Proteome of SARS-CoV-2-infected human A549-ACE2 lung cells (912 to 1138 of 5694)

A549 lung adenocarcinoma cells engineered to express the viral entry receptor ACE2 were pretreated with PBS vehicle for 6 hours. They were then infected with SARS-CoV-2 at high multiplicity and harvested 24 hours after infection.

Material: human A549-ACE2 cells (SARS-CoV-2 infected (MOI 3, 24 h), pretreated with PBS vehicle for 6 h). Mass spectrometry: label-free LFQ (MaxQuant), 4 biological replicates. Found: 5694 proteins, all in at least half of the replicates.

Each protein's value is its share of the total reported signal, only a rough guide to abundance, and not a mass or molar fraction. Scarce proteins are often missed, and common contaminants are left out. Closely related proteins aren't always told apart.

Rank	Gene	Description	Share (ppm)	Found in
912	ATP6V1A	V-type proton ATPase catalytic subunit A	200	4/4
913	MISP	Mitotic interactor and substrate of PLK1	200	4/4
914	KDM1A	Lysine-specific histone demethylase 1A	200	4/4
915	CDV3	Protein CDV3 homolog	200	4/4
916	RECQL5	ATP-dependent DNA helicase Q5	200	4/4
917	KNTC1	Kinetochore-associated protein 1	200	4/4
918	ATP5MG	ATP synthase F(0) complex subunit g, mitochondrial	200	4/4
919	SUB1	Activated RNA polymerase II transcriptional coactivator p15	200	4/4
920	U2AF1	Splicing factor U2AF 35 kDa subunit	200	4/4
921	SEPTIN9	Septin-9	200	4/4
922	PSAP	Prosaposin	200	4/4
923	SNRNP200	U5 small nuclear ribonucleoprotein 200 kDa helicase	200	4/4
924	SF3B5	Splicing factor 3B subunit 5	200	4/4
925	CYB5R3	NADH-cytochrome b5 reductase 3	200	4/4
926	HINT2	Adenosine 5'-monophosphoramidase HINT2	200	4/4
927	COX5B	Cytochrome c oxidase subunit 5B, mitochondrial	190	4/4
928	CD99L2	CD99 antigen-like protein 2	190	4/4
929	CTNND1	Catenin delta-1	190	4/4
930	PEPD	Xaa-Pro dipeptidase	190	4/4
931	YWHAH	14-3-3 protein eta	190	4/4
932	ATP5F1C	ATP synthase F(1) complex subunit gamma, mitochondrial	190	4/4
933	BZW1	eIF5-mimic protein 2	190	4/4
934	HTATSF1	17S U2 SnRNP complex component HTATSF1	190	4/4
935	CDC37	Hsp90 co-chaperone Cdc37	190	4/4
936	PLXNA1	Plexin-A1	190	4/4
937	RDX	Radixin	190	4/4
938	LAMTOR1	Ragulator complex protein LAMTOR1	190	4/4
939	PSMF1	Proteasome inhibitor PI31 subunit	190	4/4
940	ECH1	Delta(3,5)-Delta(2,4)-dienoyl-CoA isomerase, mitochondrial	190	4/4
941	MCM3	DNA replication licensing factor MCM3	190	4/4
942	NUDT5	ADP-sugar pyrophosphatase	190	4/4
943	NOP2	28S rRNA (cytosine(4447)-C(5))-methyltransferase	190	4/4
944	SAR1A	Small COPII coat GTPase SAR1A	190	4/4
945	XRN2	5'-3' exoribonuclease 2	190	4/4
946	NUP62	Nuclear pore glycoprotein p62	190	4/4
947	SAE1	SUMO-activating enzyme subunit 1	190	4/4
948	DBN1	Drebrin	190	4/4
949	JUP	Junction plakoglobin	190	4/4
950	SMAP	Small acidic protein	190	4/4
951	SCAMP3	Secretory carrier-associated membrane protein 3	190	4/4
952	HNRNPUL2	Heterogeneous nuclear ribonucleoprotein U-like protein 2	190	4/4
953	CDK1	Cyclin-dependent kinase 1	190	4/4
954	CNDP2	Cytosolic non-specific dipeptidase	190	4/4
955	TMED2	Transmembrane emp24 domain-containing protein 2	190	4/4
956	TRMT112	Multifunctional methyltransferase subunit TRM112-like protein	190	4/4
957	SPCS2	Signal peptidase complex subunit 2	190	4/4
958	RTN4RL2	Reticulon-4 receptor-like 2	190	4/4
959	RCC1	Regulator of chromosome condensation	190	4/4
960	FAM50A	Protein FAM50A	190	4/4
961	HEXA	Beta-hexosaminidase subunit alpha	190	4/4
962	TOMM70	Mitochondrial import receptor subunit TOM70	190	4/4
963	MCFD2	Multiple coagulation factor deficiency protein 2	190	4/4
964	DIAPH2	Protein diaphanous homolog 2	190	4/4
965	HLA-A	HLA class I histocompatibility antigen, A alpha chain	190	4/4
966	TOP2A	DNA topoisomerase 2-alpha	190	4/4
967	VAPB	Vesicle-associated membrane protein-associated protein B/C	190	4/4
968	COMT	Catechol O-methyltransferase	180	4/4
969	BSG	Basigin	180	4/4
970	POLR2A	DNA-directed RNA polymerase II subunit RPB1	180	4/4
971	ANXA3	Annexin A3	180	4/4
972	ABCE1	ATP-binding cassette sub-family E member 1	180	4/4
973	SSBP1	Single-stranded DNA-binding protein, mitochondrial	180	4/4
974	ACSL3	Fatty acid CoA ligase Acsl3	180	4/4
975	PPP1CB	Serine/threonine-protein phosphatase PP1-beta catalytic subunit	180	4/4
976	HEXIM1	Protein HEXIM1	180	4/4
977	LPP	Lipoma-preferred partner	180	4/4
978	S100A13	Protein S100-A13	180	4/4
979	NNMT	Nicotinamide N-methyltransferase	180	4/4
980	S100P	Protein S100-P	180	4/4
981	LRRFIP1	Leucine-rich repeat flightless-interacting protein 1	180	4/4
982	EGFR	Epidermal growth factor receptor	180	4/4
983	SIPA1L3	Signal-induced proliferation-associated 1-like protein 3	180	4/4
984	FMC1/LUC7L2	Protein FMC1 homolog	180	4/4
985	VPS26A	Vacuolar protein sorting-associated protein 26A	180	4/4
986	EWSR1	RNA-binding protein EWS	180	4/4
987	DNAJC9	DnaJ homolog subfamily C member 9	180	4/4
988	FH	Fumarate hydratase, mitochondrial	180	4/4
989	SNRPB/SNRPN	Small nuclear ribonucleoprotein-associated proteins B and B'	180	4/4
990	EHD2	EH domain-containing protein 2	180	4/4
991	MESD	LRP chaperone MESD	180	4/4
992	SUCLG2	Succinate--CoA ligase [GDP-forming] subunit beta, mitochondrial	180	4/4
993	UTP4	U3 small nucleolar RNA-associated protein 4 homolog	180	4/4
994	ME1	NADP-dependent malic enzyme	180	4/4
995	YARS1	Tyrosine--tRNA ligase, cytoplasmic	180	4/4
996	GOT1	Aspartate aminotransferase, cytoplasmic	180	4/4
997	NUDT21	Cleavage and polyadenylation specificity factor subunit 5	180	4/4
998	FUBP3	Far upstream element-binding protein 3	180	4/4
999	NPM3	Nucleoplasmin-3	180	4/4
1000	LMAN2	Vesicular integral-membrane protein VIP36	180	4/4
1001	CEP350	Centrosome-associated protein 350	180	4/4
1002	ARPC5	Actin-related protein 2/3 complex subunit 5	180	4/4
1003	RAP1B/RAP1BL	Ras-related protein Rap-1b	180	4/4
1004	IST1	IST1 homolog	180	4/4
1005	CD151	CD151 antigen	180	4/4
1006	SNRPB2	U2 small nuclear ribonucleoprotein B''	180	4/4
1007	GARS1	Glycine--tRNA ligase	180	4/4
1008	RBM25	RNA-binding protein 25	180	4/4
1009	RRM1	Ribonucleoside-diphosphate reductase large subunit	180	4/4
1010	CTSB	Cathepsin B	180	4/4
1011	PGLS	6-phosphogluconolactonase	180	4/4
1012	RBM4	RNA-binding protein 4	180	4/4
1013	RAB2A	Ras-related protein Rab-2A	170	4/4
1014	KIF5B	Kinesin-1 heavy chain	170	4/4
1015	SH3BGRL3	SH3 domain-binding glutamic acid-rich-like protein 3	170	4/4
1016	COA3	Cytochrome c oxidase assembly factor 3 homolog, mitochondrial	170	4/4
1017	CPNE3	Copine-3	170	4/4
1018	UBE2D2/UBE2D3	Ubiquitin-conjugating enzyme E2 D2	170	4/4
1019	ALDH1B1	Aldehyde dehydrogenase X, mitochondrial	170	4/4
1020	PSME2	Proteasome activator complex subunit 2	170	4/4
1021	HM13	Signal peptide peptidase	170	4/4
1022	SNRNP40	U5 small nuclear ribonucleoprotein 40 kDa protein	170	4/4
1023	SWAP70	Switch-associated protein 70	170	4/4
1024	CLINT1	Clathrin interactor 1	170	4/4
1025	NPTN	Neuroplastin	170	4/4
1026	AGPS	Alkyldihydroxyacetonephosphate synthase, peroxisomal	170	4/4
1027	TMED9	Transmembrane emp24 domain-containing protein 9	170	4/4
1028	NDUFS1	NADH-ubiquinone oxidoreductase 75 kDa subunit, mitochondrial	170	4/4
1029	IDE	Insulin-degrading enzyme	170	4/4
1030	SUPT16H	FACT complex subunit SPT16	170	4/4
1031	CPSF6	Cleavage and polyadenylation specificity factor subunit 6	170	4/4
1032	LAMTOR5	Ragulator complex protein LAMTOR5	170	4/4
1033	PFN2	Profilin-2	170	4/4
1034	ERGIC1	Endoplasmic reticulum-Golgi intermediate compartment protein 1	170	4/4
1035	ACOX3	Peroxisomal acyl-coenzyme A oxidase 3	170	3/4
1036	RPA3	Replication protein A 14 kDa subunit	170	4/4
1037	S100A16	Protein S100-A16	170	4/4
1038	MPRIP	Myosin phosphatase Rho-interacting protein	170	4/4
1039	GRSF1	G-rich sequence factor 1	170	4/4
1040	MCTS1	Malignant T-cell-amplified sequence 1	170	4/4
1041	DYNC1LI1	Cytoplasmic dynein 1 light intermediate chain 1	170	4/4
1042	CDK12	Cyclin-dependent kinase 12	170	4/4
1043	RAB11FIP1	Rab11 family-interacting protein 1	170	4/4
1044	QARS1	Glutamine--tRNA ligase	170	4/4
1045	TOMM7	Mitochondrial import receptor subunit TOM7 homolog	170	4/4
1046	BOP1	Ribosome biogenesis protein BOP1	170	4/4
1047	FKBP2	Peptidyl-prolyl cis-trans isomerase FKBP2	170	4/4
1048	FLOT2	Flotillin-2	170	4/4
1049	HDAC1	Histone deacetylase 1	170	4/4
1050	STOML2	Stomatin-like protein 2, mitochondrial	170	4/4
1051	CSDE1	Cold shock domain-containing protein E1	170	4/4
1052	GNB2	Guanine nucleotide-binding protein G(I)/G(S)/G(T) subunit beta-2	170	4/4
1053	NIBAN2	Protein Niban 2	170	4/4
1054	ARHGAP1	Rho GTPase-activating protein 1	170	4/4
1055	ANXA11	Annexin A11	170	4/4
1056	NUCB1	Nucleobindin-1	170	4/4
1057	PSMD12	26S proteasome non-ATPase regulatory subunit 12	170	4/4
1058	PCNP	PEST proteolytic signal-containing nuclear protein	170	4/4
1059	IDI1	Isopentenyl-diphosphate Delta-isomerase 1	170	4/4
1060	DARS2	Aspartate--tRNA ligase, mitochondrial	170	4/4
1061	ACADVL	Very long-chain specific acyl-CoA dehydrogenase, mitochondrial	170	4/4
1062	MIX23	Protein MIX23	170	4/4
1063	HSD17B12	Very-long-chain 3-oxoacyl-CoA reductase	170	4/4
1064	UBE2M	NEDD8-conjugating enzyme Ubc12	170	4/4
1065	ALDH18A1	Delta-1-pyrroline-5-carboxylate synthase	170	4/4
1066	SMS	Spermine synthase	170	4/4
1067	VBP1	Prefoldin subunit 3	170	4/4
1068	DNAJA2	DnaJ homolog subfamily A member 2	170	4/4
1069	AHCYL1	S-adenosylhomocysteine hydrolase-like protein 1	170	4/4
1070	MTHFD2	Bifunctional methylenetetrahydrofolate dehydrogenase/cyclohydrolase, mitochondrial	170	4/4
1071	SCARB2	Lysosome membrane protein 2	170	4/4
1072	KTN1	Kinectin	160	4/4
1073	KPNA1	Importin subunit alpha-5	160	4/4
1074	EMD	Emerin	160	4/4
1075	SPR	Sepiapterin reductase	160	4/4
1076	HDHD5	Haloacid dehalogenase-like hydrolase domain-containing 5	160	4/4
1077	DDB1	DNA damage-binding protein 1	160	4/4
1078	INF2	Inverted formin-2	160	4/4
1079	COX7C	Cytochrome c oxidase subunit 7C, mitochondrial	160	4/4
1080	POLR1E	DNA-directed RNA polymerase I subunit RPA49	160	4/4
1081	SNRPA1	U2 small nuclear ribonucleoprotein A'	160	4/4
1082	PRPSAP2	Phosphoribosyl pyrophosphate synthase-associated protein 2	160	4/4
1083	COPE	Coatomer subunit epsilon	160	4/4
1084	FADS2	Acyl-CoA 6-desaturase	160	4/4
1085	GRN	Progranulin	160	4/4
1086	PTPRJ	Receptor-type tyrosine-protein phosphatase eta	160	4/4
1087	NOP58	Nucleolar protein 58	160	4/4
1088	PGRMC2	Membrane-associated progesterone receptor component 2	160	4/4
1089	BRIX1	Ribosome biogenesis protein BRX1 homolog	160	4/4
1090	CHCHD4	Mitochondrial intermembrane space import and assembly protein 40	160	4/4
1091	TMEM256	Transmembrane protein 256	160	4/4
1092	CHMP4B	Charged multivesicular body protein 4b	160	4/4
1093	SLC35F6	Solute carrier family 35 member F6	160	4/4
1094	UQCRQ	Cytochrome b-c1 complex subunit 8	160	4/4
1095	PSMD9	26S proteasome non-ATPase regulatory subunit 9	160	4/4
1096	NBEAL1	Neurobeachin-like protein 1	160	4/4
1097	MT2A/MT1X/MT1G	Metallothionein-2	160	4/4
1098	TRIM16/TRIM16L	Tripartite motif-containing protein 16	160	4/4
1099	PPIL1	Peptidyl-prolyl cis-trans isomerase-like 1	160	4/4
1100	NDUFB10	NADH dehydrogenase [ubiquinone] 1 beta subcomplex subunit 10	160	4/4
1101	RMC1	Regulator of MON1-CCZ1 complex	160	4/4
1102	PSMD8	26S proteasome non-ATPase regulatory subunit 8	160	4/4
1103	ATL3	Atlastin-3	160	4/4
1104	SEC13	Protein SEC13 homolog	160	4/4
1105	TWF1	Twinfilin-1	160	4/4
1106	PSMA4	Proteasome subunit alpha type-4	160	4/4
1107	GNG12	Guanine nucleotide-binding protein G(I)/G(S)/G(O) subunit gamma-12	160	4/4
1108	GLRX	Glutaredoxin-1	160	4/4
1109	NDUFS4	NADH dehydrogenase [ubiquinone] iron-sulfur protein 4, mitochondrial	160	4/4
1110	SURF4	Surfeit locus protein 4	160	4/4
1111	CMPK1	UMP-CMP kinase	160	4/4
1112	TK1	Thymidine kinase, cytosolic	160	4/4
1113	PROCR	Endothelial protein C receptor	160	4/4
1114	PDHA1	Pyruvate dehydrogenase E1 component subunit alpha, somatic form, mitochondrial	160	4/4
1115	ARCN1	Coatomer subunit delta	160	4/4
1116	GRPEL1	GrpE protein homolog 1, mitochondrial	160	4/4
1117	COPB2	Coatomer subunit beta'	160	4/4
1118	IL18	Interleukin-18	160	4/4
1119	RPL7L1	Ribosomal protein uL30-like	160	4/4
1120	SCFD1	Sec1 family domain-containing protein 1	160	4/4
1121	CALD1	Caldesmon	160	4/4
1122	CTNNA1	Catenin alpha-1	160	4/4
1123	LMNB2	Lamin-B2	160	4/4
1124	CCAR2	Cell cycle and apoptosis regulator protein 2	160	4/4
1125	MAP1LC3B/MAP1LC3B2	Microtubule-associated protein 1 light chain 3 beta	160	4/4
1126	TM9SF2	Transmembrane 9 superfamily member 2	160	4/4
1127	DYNC1LI2	Cytoplasmic dynein 1 light intermediate chain 2	160	4/4
1128	ETF1	Eukaryotic peptide chain release factor subunit 1	160	4/4
1129	CYFIP1	Cytoplasmic FMR1-interacting protein 1	160	4/4
1130	VASP	Vasodilator-stimulated phosphoprotein	150	4/4
1131	USP5	Ubiquitin carboxyl-terminal hydrolase 5	150	4/4
1132	CCDC47	PAT complex subunit CCDC47	150	4/4
1133	GTF2I	General transcription factor II-I	150	4/4
1134	STT3B	Dolichyl-diphosphooligosaccharide--protein glycosyltransferase subunit STT3B	150	4/4
1135	TFG	Protein TFG	150	4/4
1136	SYNGR2	Synaptogyrin-2	150	4/4
1137	NUP93	Nuclear pore complex protein Nup93	150	4/4
1138	TWF2	Twinfilin-2	150	4/4